== Proteins co-immunoprecipitated with HA-tagged Porin2 from Trichomonas vaginalis ==

Trichomonas vaginalis is an anaerobic parasitic protist whose mitochondria are reduced to hydrogenosomes, organelles that make ATP and hydrogen without oxygen. Porin2 is a beta-barrel protein of the hydrogenosomal outer membrane, proposed to stand in for Mdm10, the outer-membrane anchor of the ER-mitochondria encounter structure (ERMES) that tethers the endoplasmic reticulum to mitochondria and moves phospholipids between them. Cells expressing HA-tagged Porin2 were crosslinked with DSP, lysed in detergent and immunoprecipitated with anti-HA beads, and the captured proteins were compared with the same procedure applied to untransfected cells.

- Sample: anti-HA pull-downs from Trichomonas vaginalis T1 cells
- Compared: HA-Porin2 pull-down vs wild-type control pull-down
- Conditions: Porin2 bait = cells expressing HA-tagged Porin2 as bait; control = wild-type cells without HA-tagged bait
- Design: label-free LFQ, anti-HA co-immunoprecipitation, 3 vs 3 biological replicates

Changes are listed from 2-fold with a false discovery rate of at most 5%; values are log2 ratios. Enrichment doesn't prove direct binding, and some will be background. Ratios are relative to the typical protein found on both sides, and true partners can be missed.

Of 1152 proteins compared, 49 were enriched.

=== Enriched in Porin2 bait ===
{"symbol": "TVAG_190360", "description": "ATPase domain-containing protein", "log2 ratio": "+8.9", "same direction in": "3/3"}
{"symbol": "TVAG_083250", "description": "ATPase domain-containing protein", "log2 ratio": "+8.6", "same direction in": "3/3"}
{"symbol": "TVAG_447230", "description": "Uncharacterized protein", "log2 ratio": "+8.4", "same direction in": "3/3"}
{"symbol": "TVAG_031860", "description": "Uncharacterized protein", "log2 ratio": "+8.1", "same direction in": "3/3"}
{"symbol": "TVAG_216170", "description": "Uncharacterized protein", "log2 ratio": "+7.5", "same direction in": "3/3"}
{"symbol": "TVAG_104250", "description": "Hydrogenosomal membrane protein Hmp35", "log2 ratio": "+6.7", "same direction in": "3/3"}
{"symbol": "TVAG_496040", "description": "Phospholipase B-like", "log2 ratio": "+5.4", "same direction in": "3/3"}
{"symbol": "TVAG_242850", "description": "Clan CA, family C1, cathepsin L, S or H-like cysteine peptidase", "log2 ratio": "+5.1", "same direction in": "3/3"}
{"symbol": "TVAG_150120", "description": "AAA+ ATPase domain-containing protein", "log2 ratio": "+4.3", "same direction in": "3/3"}
{"symbol": "TVAG_126090", "description": "Clan CA, family C1, cathepsin L or H-like cysteine peptidase", "log2 ratio": "+4.3", "same direction in": "3/3"}
{"symbol": "TVAG_009830", "description": "Clan SC, family S28, unassigned serine peptidase", "log2 ratio": "+3.8", "same direction in": "3/3"}
{"symbol": "TVAG_302570", "description": "Clan CA, family C1, cathepsin L-like cysteine peptidase", "log2 ratio": "+3.8", "same direction in": "3/3"}
{"symbol": "TVAG_123110", "description": "Phospholipase B-like", "log2 ratio": "+3.6", "same direction in": "3/3"}
{"symbol": "TVAG_040870", "description": "Clan CA, family C1, cathepsin L-like cysteine peptidase", "log2 ratio": "+3.3", "same direction in": "3/3"}
{"symbol": "TVAG_306370", "description": "Uncharacterized protein", "log2 ratio": "+2.4", "same direction in": "3/3"}
{"symbol": "TVAG_377870", "description": "H15 domain-containing protein", "log2 ratio": "+1.8", "same direction in": "3/3"}
{"symbol": "TVAG_063260", "description": "DML1/Misato tubulin domain-containing protein", "log2 ratio": "+1.6", "same direction in": "3/3"}
{"symbol": "TVAG_190330", "description": "ABC transporter family protein", "log2 ratio": "+1.6", "same direction in": "2/2"}
{"symbol": "TVAG_167080", "description": "Beta-tubulin cofactor D family protein", "log2 ratio": "+1.6", "same direction in": "3/3"}
{"symbol": "TVAG_172200", "description": "TATA-binding protein interacting (TIP20) domain-containing protein", "log2 ratio": "+1.6", "same direction in": "3/3"}
{"symbol": "TVAG_051820", "description": "Mitochondrial carrier protein", "log2 ratio": "+1.5", "same direction in": "3/3"}
{"symbol": "TVAG_466660", "description": "TCP-1/cpn60 chaperonin family protein", "log2 ratio": "+1.4", "same direction in": "3/3"}
{"symbol": "TVAG_272330", "description": "T-complex protein 1 subunit epsilon", "log2 ratio": "+1.4", "same direction in": "3/3"}
{"symbol": "TVAG_389550", "description": "Transducin alpha subunit, putative", "log2 ratio": "+1.3", "same direction in": "3/3"}
{"symbol": "TVAG_303600", "description": "Chaperonin subunit zeta CCTzeta", "log2 ratio": "+1.3", "same direction in": "3/3"}
{"symbol": "TVAG_147070", "description": "T-complex protein 1 subunit epsilon", "log2 ratio": "+1.2", "same direction in": "3/3"}
{"symbol": "TVAG_178890", "description": "CCT-beta", "log2 ratio": "+1.2", "same direction in": "3/3"}
{"symbol": "TVAG_029280", "description": "T-complex protein 1 subunit gamma", "log2 ratio": "+1.2", "same direction in": "3/3"}
{"symbol": "TVAG_398480", "description": "T-complex protein 1 subunit eta", "log2 ratio": "+1.1", "same direction in": "3/3"}
{"symbol": "TVAG_453990", "description": "Translation elongation factor 1 beta, putative", "log2 ratio": "+1.1", "same direction in": "3/3"}
{"symbol": "TVAG_455090", "description": "Mitochondrial carrier protein", "log2 ratio": "+1.1", "same direction in": "3/3"}
{"symbol": "Cctd", "description": "T-complex protein 1 subunit delta", "log2 ratio": "+1.1", "same direction in": "3/3"}

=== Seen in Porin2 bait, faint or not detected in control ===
{"gene name": "TVAG_340380", "protein name": "Uncharacterized protein", "replicates detected": "3/3"}
{"gene name": "TVAG_200250", "protein name": "ATPase domain-containing protein", "replicates detected": "3/3"}
{"gene name": "TVAG_284580", "protein name": "Uncharacterized protein", "replicates detected": "3/3"}
{"gene name": "TVAG_197670", "protein name": "Mitochondrial carrier protein", "replicates detected": "3/3"}
{"gene name": "TVAG_104520", "protein name": "Uncharacterized protein", "replicates detected": "3/3"}
{"gene name": "TVAG_263350", "protein name": "Uncharacterized protein", "replicates detected": "3/3"}
{"gene name": "TVAG_214880", "protein name": "ATPase domain-containing protein", "replicates detected": "3/3"}
{"gene name": "TVAG_121720", "protein name": "Clan SC, family S28, unassigned serine peptidase", "replicates detected": "3/3"}
{"gene name": "TVAG_369980", "protein name": "Uncharacterized protein", "replicates detected": "3/3"}
{"gene name": "TVAG_432040", "protein name": "Clan SC, family S28, unassigned serine peptidase", "replicates detected": "3/3"}
{"gene name": "TVAG_101260", "protein name": "Ras-related protein Rab", "replicates detected": "3/3"}
{"gene name": "TVAG_399470", "protein name": "Phospholipase B-like", "replicates detected": "3/3"}
{"gene name": "TVAG_162970", "protein name": "Uncharacterized protein", "replicates detected": "3/3"}
{"gene name": "TVAG_385990", "protein name": "Uncharacterized protein", "replicates detected": "3/3"}
{"gene name": "TVAG_038870", "protein name": "Uncharacterized protein", "replicates detected": "3/3"}
{"gene name": "TVAG_139660", "protein name": "RRM domain-containing protein", "replicates detected": "3/3"}
{"gene name": "TVAG_476690", "protein name": "DnaJ domain containing protein", "replicates detected": "3/3"}

The hydrogenosomal membrane protein Hmp35 and two mitochondrial carrier family proteins are enriched, in keeping with an outer-membrane bait. Several cathepsin-like cysteine peptidases, S28 serine peptidases and phospholipase B-like proteins are also strongly enriched; these are typically lysosomal or secreted hydrolases, and their presence may reflect membrane co-purification rather than direct binding. Subunits of the cytosolic CCT chaperonin are modestly enriched.